Title: Nbl1 – Neuroblastoma suppressor of tumorigenicity 1, Rattus norvegicus [Q06880]

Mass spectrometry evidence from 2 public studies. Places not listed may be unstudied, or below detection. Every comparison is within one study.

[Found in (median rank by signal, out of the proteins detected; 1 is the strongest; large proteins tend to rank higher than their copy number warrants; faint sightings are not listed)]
cerebrospinal fluid — no. 190 of 480 (1 study)

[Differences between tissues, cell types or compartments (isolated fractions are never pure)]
defect callus with scaffold vs contralateral bone, non-diabetic rats, 21 days [femoral bone tissue of rats]: 3-fold lower (n=4)
defect callus with scaffold vs contralateral bone, diabetic rats, 21 days [femoral bone tissue of rats]: 1.5-fold lower (n=4)